Sus scrofa CASTOR2 (Cytosolic arginine sensor for mTORC1 subunit 2)

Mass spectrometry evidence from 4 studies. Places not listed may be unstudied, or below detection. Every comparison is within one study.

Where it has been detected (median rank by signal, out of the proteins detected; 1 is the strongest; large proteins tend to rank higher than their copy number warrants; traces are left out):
longissimus dorsi muscle — no. 2600 of 5100 (1 study)
caudate nucleus — no. 3100 of 5100 (1 study)
cerebral cortex — no. 2900 of 4600 (1 study)
pancreas — no. 3500 of 6000 (1 study)

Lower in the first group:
Duchenne muscular dystrophy model (DMD exon 52 deletion) vs wild type — skeletal muscle (tibialis cranialis) of 3.5-month-old pigs — 1.8× (n=3)